== Oryza sativa Nascent polypeptide associated complex alpha chain (Os05g0373700) ==

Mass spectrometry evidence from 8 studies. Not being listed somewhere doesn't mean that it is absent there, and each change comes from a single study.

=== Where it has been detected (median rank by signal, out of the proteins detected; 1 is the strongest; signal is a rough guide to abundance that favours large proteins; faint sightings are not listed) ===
  cultured cells [rank 400 of 1900 (1 study)]
  seed [rank 760 of 6000 (1 study)]
  leaf [rank 1400 of 6800 (4 studies, 850 to 1800)]
  shoot (Oryza sativa with Rhizoctonia solani) [rank 1100 of 4300 (1 study)]
  shoot [rank 1600 of 4300 (1 study)]
  seedling [rank 1600 of 4200 (1 study)]

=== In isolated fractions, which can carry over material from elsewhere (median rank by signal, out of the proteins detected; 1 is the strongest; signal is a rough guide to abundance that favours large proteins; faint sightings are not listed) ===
  mature grain, starch granules [rank 300 of 1200 (1 study)]

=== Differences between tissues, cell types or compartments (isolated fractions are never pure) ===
  Oryza sativa | seed vs leaf | 3.3× higher (n=3)